# accB, Biotin carboxyl carrier protein of acetyl-CoA carboxylase in Bacillus subtilis

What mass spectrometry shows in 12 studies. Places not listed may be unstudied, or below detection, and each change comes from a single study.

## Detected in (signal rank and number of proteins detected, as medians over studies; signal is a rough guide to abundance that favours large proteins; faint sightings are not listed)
- pellicle biofilm | #350 of 2500 (1 study)
- cultured cells | #330 of 1600 (8 studies, middle half 300 to 490)
- spores | #400 of 1500 (2 studies, 370 to 420)

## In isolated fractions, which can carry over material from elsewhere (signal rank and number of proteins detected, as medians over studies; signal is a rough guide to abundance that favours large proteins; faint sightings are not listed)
- cultured cells, soluble fraction | #270 of 1700 (1 study)
- cultured cells, cytosol | #240 of 1100 (1 study)

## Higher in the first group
- ymcA deletion vs wild type, late exponential phase [Bacillus subtilis 168 cells grown in LB]: 1.7-fold (n=4)

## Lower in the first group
- 1 mM diamide for 1 h vs untreated control [cytosolic proteins of Bacillus subtilis 168 trp+ grown in Belitsky minimal medium]: 1.8-fold (n=3)
- 20 h vs 8 h of biofilm growth [pellicle biofilm of Bacillus subtilis NCIB 3610]: 1.9-fold (n=3)
- 32 h vs 8 h of biofilm growth [pellicle biofilm of Bacillus subtilis NCIB 3610]: 2.2-fold (n=3)